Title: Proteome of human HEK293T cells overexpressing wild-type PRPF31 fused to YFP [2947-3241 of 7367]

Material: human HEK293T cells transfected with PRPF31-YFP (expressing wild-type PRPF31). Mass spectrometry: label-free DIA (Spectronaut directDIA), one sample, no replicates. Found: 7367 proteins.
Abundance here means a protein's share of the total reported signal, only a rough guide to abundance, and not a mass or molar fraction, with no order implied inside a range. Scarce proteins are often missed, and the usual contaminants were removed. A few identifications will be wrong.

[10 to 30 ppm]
ABCB7 (Iron-sulfur clusters transporter ABCB7, mitochondrial); ACAA1 (3-ketoacyl-CoA thiolase, peroxisomal); ACAD11 (Acyl-CoA dehydrogenase family member 11); ACAP2 (Arf-GAP with coiled-coil, ANK repeat and PH domain-containing protein 2); ACYP1 (Acylphosphatase-1); ADD2 (Beta-adducin); AFF1 (AF4/FMR2 family member 1); AGFG1 (Arf-GAP domain and FG repeat-containing protein 1); AHCTF1 (Protein ELYS); AKAP17A (A-kinase anchor protein 17A); ALDH6A1 (Methylmalonate-semialdehyde/malonate-semialdehyde dehydrogenase [acylating], mitochondrial); ALKBH4 (Alpha-ketoglutarate-dependent dioxygenase alkB homolog 4); ANAPC5 (Anaphase-promoting complex subunit 5); ANKHD1 (Ankyrin repeat and KH domain-containing protein 1); ANKZF1 (tRNA endonuclease ANKZF1); APPBP2 (Amyloid protein-binding protein 2); ARFGAP1 (ADP-ribosylation factor GTPase-activating protein 1); ARL2 (ADP-ribosylation factor-like protein 2); ARRB2 (Beta-arrestin-2); ASCC2 (Activating signal cointegrator 1 complex subunit 2); ATG16L1 (Autophagy-related protein 16-1); ATG7 (Ubiquitin-like modifier-activating enzyme ATG7); ATRAID (All-trans retinoic acid-induced differentiation factor); BACC1 (BPTF-associated chromatin complex component 1); BCKDHB (2-oxoisovalerate dehydrogenase subunit beta, mitochondrial); BCL7B (B-cell CLL/lymphoma 7 protein family member B); BDH2 (Dehydrogenase/reductase SDR family member 6).
BIRC6 (Dual E2 ubiquitin-conjugating enzyme/E3 ubiquitin-protein ligase BIRC6); BNIP1 (Vesicle transport protein SEC20); BOD1L1 (Biorientation of chromosomes in cell division protein 1-like 1); BRD8 (Bromodomain-containing protein 8); BRWD1 (Bromodomain and WD repeat-containing protein 1); C9orf78 (Splicing factor C9orf78); CA8 (Carbonic anhydrase-related protein); CAMK2D (Calcium/calmodulin-dependent protein kinase type II subunit delta); CCNB2 (G2/mitotic-specific cyclin-B2); CCS (Copper chaperone for superoxide dismutase); CD276 (CD276 antigen); CDC20 (Cell division cycle protein 20 homolog); CDC34 (Ubiquitin-conjugating enzyme E2 R1); CERT1 (Ceramide transfer protein); CHD7 (Chromodomain-helicase-DNA-binding protein 7); CHEK2 (Serine/threonine-protein kinase Chk2); CHMP4A (Charged multivesicular body protein 4a); CHMP7 (Charged multivesicular body protein 7); CHP1 (Calcineurin B homologous protein 1); CLASP2 (CLIP-associating protein 2); CLCC1 (Chloride channel CLIC-like protein 1); CLGN (Calmegin); CNBP (CCHC-type zinc finger nucleic acid binding protein); COG4 (Conserved oligomeric Golgi complex subunit 4); COQ5 (2-methoxy-6-polyprenyl-1,4-benzoquinol methylase, mitochondrial); COX15 (Heme A synthase COX15); CSNK1E (Casein kinase I isoform epsilon).
CUSTOS (Protein CUSTOS); DCAF1 (DDB1- and CUL4-associated factor 1); DCAF8 (DDB1- and CUL4-associated factor 8); DDAH2 (Putative hydrolase DDAH2); DDX51 (ATP-dependent RNA helicase DDX51); DENND4A (C-myc promoter-binding protein); DHPS (Deoxyhypusine synthase); DIAPH3 (Protein diaphanous homolog 3); DLG1 (Disks large homolog 1); DNAAF10 (Dynein axonemal assembly factor 10); DNAJC10 (DnaJ homolog subfamily C member 10); DNPH1 (5-hydroxymethyl-dUMP N-hydrolase); EHMT2 (Histone-lysine N-methyltransferase EHMT2); ELOA (Elongin-A); ELP2 (Elongator complex protein 2); EPCAM (Epithelial cell adhesion molecule); ERG28 (Ergosterol biosynthetic protein 28 homolog); ERGIC3 (Endoplasmic reticulum-Golgi intermediate compartment protein 3); ERI1 (3'-5' exoribonuclease 1); ERMP1 (Endoplasmic reticulum metallopeptidase 1); EXOC8 (Exocyst complex component 8); FAM210A (Protein FAM210A); FASTKD5 (FAST kinase domain-containing protein 5, mitochondrial); FECH (Ferrochelatase, mitochondrial); FERMT2 (Fermitin family homolog 2); FHL3 (Four and a half LIM domains protein 3); FRG1 (Protein FRG1).
GATAD2B (Transcriptional repressor p66-beta); GGA3 (ADP-ribosylation factor-binding protein GGA3); GLDC (Glycine dehydrogenase (decarboxylating), mitochondrial); GLRX5 (Glutaredoxin-related protein 5, mitochondrial); GLUL (Glutamine synthetase); GNB1L (Guanine nucleotide-binding protein subunit beta-like protein 1); GNB4 (Guanine nucleotide-binding protein subunit beta-4); GNL3L (Guanine nucleotide-binding protein-like 3-like protein); GNPAT (Dihydroxyacetone phosphate acyltransferase); GOLGA2 (Golgin subfamily A member 2); GOLPH3 (Golgi phosphoprotein 3); GPD1L (Glycerol-3-phosphate dehydrogenase 1-like protein); GRIPAP1 (GRIP1-associated protein 1); GTF3C3 (General transcription factor 3C polypeptide 3); GUSB (Beta-glucuronidase); HDHD2 (Haloacid dehalogenase-like hydrolase domain-containing protein 2); HECTD3 (E3 ubiquitin-protein ligase HECTD3); HMBS (Porphobilinogen deaminase); HMGN1 (Non-histone chromosomal protein HMG-14); HOXC9 (Homeobox protein Hox-C9); HPCAL1 (Hippocalcin-like protein 1); HS2ST1 (Heparan sulfate 2-O-sulfotransferase 1); IER3IP1 (Immediate early response 3-interacting protein 1); IFIT5 (Interferon-induced protein with tetratricopeptide repeats 5); IFT56 (Intraflagellar transport protein 56); IKBIP (Inhibitor of nuclear factor kappa-B kinase-interacting protein); INTS11 (Integrator complex subunit 11).
ITSN2 (Intersectin-2); KATNA1 (Katanin p60 ATPase-containing subunit A1); KCTD15 (BTB/POZ domain-containing protein KCTD15); KDM2A (Lysine-specific demethylase 2A); KDM3B (Lysine-specific demethylase 3B); KIF22 (Kinesin-like protein KIF22); KTI12 (Protein KTI12 homolog); LEMD2 (LEM domain-containing protein 2); LNPEP (Leucyl-cystinyl aminopeptidase); LNPK (Endoplasmic reticulum junction formation protein lunapark); LPCAT3 (Lysophospholipid acyltransferase 5); LRRC57 (Leucine-rich repeat-containing protein 57); LSM5 (U6 snRNA-associated Sm-like protein LSm5); LUZP1 (Leucine zipper protein 1); LXN (Latexin); LYN (Tyrosine-protein kinase Lyn); LYRM2 (LYR motif-containing protein 2); MACROD1 (ADP-ribose glycohydrolase MACROD1); MAP2K2 (Dual specificity mitogen-activated protein kinase kinase 2); MAP2K6 (Dual specificity mitogen-activated protein kinase kinase 6); MAP4K5 (Mitogen-activated protein kinase kinase kinase kinase 5); MAPKAPK2 (MAP kinase-activated protein kinase 2); MARK2 (Serine/threonine-protein kinase MARK2); MCAT (Malonyl-CoA-acyl carrier protein transacylase, mitochondrial); MECP2 (Methyl-CpG-binding protein 2); MED19 (Mediator of RNA polymerase II transcription subunit 19); MEMO1 (Protein MEMO1).
MFAP1 (Microfibrillar-associated protein 1); MFF (Mitochondrial fission factor); MINK1 (Misshapen-like kinase 1); MINPP1 (Multiple inositol polyphosphate phosphatase 1); MORC2 (ATPase MORC2); MOSPD2 (Motile sperm domain-containing protein 2); MPHOSPH10 (U3 small nucleolar ribonucleoprotein protein MPP10); MPHOSPH6 (M-phase phosphoprotein 6); MPZL1 (Myelin protein zero-like protein 1); MRPL40 (Large ribosomal subunit protein mL40); MRPL52 (Large ribosomal subunit protein mL52); MRPS14 (Small ribosomal subunit protein uS14m); MRPS24 (Small ribosomal subunit protein uS3m); MTX2 (Metaxin-2); MVD (Diphosphomevalonate decarboxylase); NAA16 (N-alpha-acetyltransferase 16, NatA auxiliary subunit); NAA35 (N-alpha-acetyltransferase 35, NatC auxiliary subunit); NADK2 (NAD kinase 2, mitochondrial); NARS2 (Asparaginyl-tRNA synthetase); NCAPD3 (Condensin-2 complex subunit D3); NCK1 (SH2/SH3 adapter protein NCK1); NDC1 (Nucleoporin NDC1); NDC80 (Kinetochore protein NDC80 homolog); NDUFAF1 (Complex I intermediate-associated protein 30, mitochondrial); NDUFAF7 (Protein arginine methyltransferase NDUFAF7, mitochondrial); NDUFB5 (NADH dehydrogenase [ubiquinone] 1 beta subcomplex subunit 5, mitochondrial); NDUFB7 (NADH dehydrogenase [ubiquinone] 1 beta subcomplex subunit 7).
NDUFS4 (NADH dehydrogenase [ubiquinone] iron-sulfur protein 4, mitochondrial); NDUFV2 (NADH dehydrogenase [ubiquinone] flavoprotein 2, mitochondrial); NEFL (Neurofilament light polypeptide); NELFA (Negative elongation factor A); NFYC (Nuclear transcription factor Y subunit gamma); NIT1 (Deaminated glutathione amidase); NRAS (GTPase NRas); NRBP1 (Nuclear receptor-binding protein); NSUN4 (5-cytosine rRNA methyltransferase NSUN4); NT5C3A (Cytosolic 5'-nucleotidase 3A); NUDT1 (Oxidized purine nucleoside triphosphate hydrolase); NUDT11 (Diphosphoinositol polyphosphate phosphohydrolase 3-beta); NUMB (Protein numb homolog); OFD1 (Centriole and centriolar satellite protein OFD1); OPA3 (Optic atrophy 3 protein); ORC3 (Origin recognition complex subunit 3); OXSR1 (Serine/threonine-protein kinase OSR1); PAM16 (Mitochondrial import inner membrane translocase subunit TIM16); PARG (Poly(ADP-ribose) glycohydrolase); PATL1 (Protein PAT1 homolog 1); PCLAF (PCNA-associated factor); PCNT (Pericentrin); PDK3 ([Pyruvate dehydrogenase (acetyl-transferring)] kinase isozyme 3, mitochondrial); PDLIM7 (PDZ and LIM domain protein 7); PDXDC1 (Pyridoxal-dependent decarboxylase domain-containing protein 1); PGGT1B (Geranylgeranyl transferase type-1 subunit beta); PI4K2A (Phosphatidylinositol 4-kinase type 2-alpha).
PIGK (GPI-anchor transamidase); PIP5K1A (Phosphatidylinositol 4-phosphate 5-kinase type-1 alpha); PKLR (Pyruvate kinase PKLR); PNISR (Arginine/serine-rich protein PNISR); PNKP (Bifunctional polynucleotide phosphatase/kinase); PNPO (Pyridoxine-5'-phosphate oxidase); POLD3 (DNA polymerase delta subunit 3); POLR2G (DNA-directed RNA polymerase II subunit RPB7); POM121C (Nuclear envelope pore membrane protein POM 121C); PPIL2 (RING-type E3 ubiquitin-protein ligase PPIL2); PPP2R5E (Serine/threonine-protein phosphatase 2A 56 kDa regulatory subunit epsilon isoform); PPP4R2 (Serine/threonine-protein phosphatase 4 regulatory subunit 2); PRCP (Lysosomal Pro-X carboxypeptidase); PREPL (Prolyl endopeptidase-like); PRKAA2 (5'-AMP-activated protein kinase catalytic subunit alpha-2); PRKAR2B (cAMP-dependent protein kinase type II-beta regulatory subunit); PRKCI (Protein kinase C iota type); PRKD3 (Serine/threonine-protein kinase D3); PRXL2A (Peroxiredoxin-like 2A); PSME4 (Proteasome activator complex subunit 4); PTPN9 (Tyrosine-protein phosphatase non-receptor type 9); PYCR3 (Pyrroline-5-carboxylate reductase 3); QDPR (Dihydropteridine reductase); QSOX2 (Sulfhydryl oxidase 2); RAB34 (Ras-related protein Rab-34); RAB5B (Ras-related protein Rab-5B); RBBP6 (E3 ubiquitin-protein ligase RBBP6).
RBMS2 (RNA-binding motif, single-stranded-interacting protein 2); RDH14 (Retinol dehydrogenase 14); RIOX2 (Ribosomal oxygenase 2); RNF25 (E3 ubiquitin-protein ligase RNF25); RNF5 (E3 ubiquitin-protein ligase RNF5); RPRD2 (Regulation of nuclear pre-mRNA domain-containing protein 2); RRAS2 (Ras-related protein R-Ras2); RRP7A (Ribosomal RNA-processing protein 7 homolog A); RRP8 (Ribosomal RNA-processing protein 8); RWDD4 (RWD domain-containing protein 4); SAMD4B (Protein Smaug homolog 2); SARM1 (NAD(+) hydrolase SARM1); SCAF1 (Splicing factor, arginine/serine-rich 19); SCRN3 (Secernin-3); SDF4 (45 kDa calcium-binding protein); SEC24B (Protein transport protein Sec24B); SENP2 (Sentrin-specific protease 2); SF3B5 (Splicing factor 3B subunit 5); SFSWAP (Splicing factor, suppressor of white-apricot homolog); SIRT1 (NAD-dependent protein deacetylase sirtuin-1); SLC25A22 (Mitochondrial glutamate carrier 1); SLC30A1 (Proton-coupled zinc antiporter SLC30A1); SMAD1 (Mothers against decapentaplegic homolog 1); SMAD2 (Mothers against decapentaplegic homolog 2); SMAP1 (Stromal membrane-associated protein 1); SMDT1 (Essential MCU regulator, mitochondrial); SMYD2 (N-lysine methyltransferase SMYD2).
SMYD5 (Protein-lysine N-trimethyltransferase SMYD5); SNUPN (Snurportin-1); SPC25 (Kinetochore protein Spc25); SPTLC2 (Serine palmitoyltransferase 2); SRA1 (Steroid receptor RNA activator 1); SRC (Proto-oncogene tyrosine-protein kinase Src); SRXN1 (Sulfiredoxin-1); SSU72 (RNA polymerase II subunit A C-terminal domain phosphatase SSU72); STAMBP (STAM-binding protein); STK10 (Serine/threonine-protein kinase 10); STRIP1 (Striatin-interacting protein 1); STRN3 (Striatin-3); STX7 (Syntaxin-7); STXBP1 (Syntaxin-binding protein 1); TAB1 (TGF-beta-activated kinase 1 and MAP3K7-binding protein 1); TAPBP (Tapasin); TBC1D10B (TBC1 domain family member 10B); TBC1D4 (TBC1 domain family member 4); TCAF1 (TRPM8 channel-associated factor 1); THAP11 (THAP domain-containing protein 11); THOC7 (THO complex subunit 7); TIMM21 (Mitochondrial import inner membrane translocase subunit Tim21); TKFC (Triokinase/FMN cyclase); TMEM256 (Transmembrane protein 256); TRIM26 (Tripartite motif-containing protein 26); TRIM65 (E3 ubiquitin-protein ligase TRIM65); TRMT5 (tRNA (guanine(37)-N(1))-methyltransferase).
TRRAP (Transformation/transcription domain-associated protein); TSPYL1 (Testis-specific Y-encoded-like protein 1); TTC9C (Tetratricopeptide repeat protein 9C); TTK (Dual specificity protein kinase TTK); UBAP2 (Ubiquitin-associated protein 2); UBE4A (Ubiquitin conjugation factor E4 A); UBE4B (Ubiquitin conjugation factor E4 B); UBFD1 (Ubiquitin domain-containing protein UBFD1); UQCC6 (Ubiquinol-cytochrome c reductase complex assembly factor 6); URI1 (Unconventional prefoldin RPB5 interactor 1); URM1 (Ubiquitin-related modifier 1); USP22 (Ubiquitin carboxyl-terminal hydrolase 22); VPS51 (Vacuolar protein sorting-associated protein 51 homolog); VPS53 (Vacuolar protein sorting-associated protein 53 homolog); WDR33 (pre-mRNA 3' end processing protein WDR33); WDR4 (tRNA (guanine-N(7)-)-methyltransferase non-catalytic subunit WDR4); WDR7 (WD repeat-containing protein 7); YJU2 (Splicing factor YJU2); YTHDC1 (YTH domain-containing protein 1); ZBTB33 (Transcriptional regulator Kaiso); ZC3H13 (Zinc finger CCCH domain-containing protein 13); ZC3H18 (Zinc finger CCCH domain-containing protein 18); ZC3HC1 (Zinc finger C3HC-type protein 1); ZCCHC3 (Zinc finger CCHC domain-containing protein 3); ZFP36L2 (mRNA decay activator protein ZFP36L2).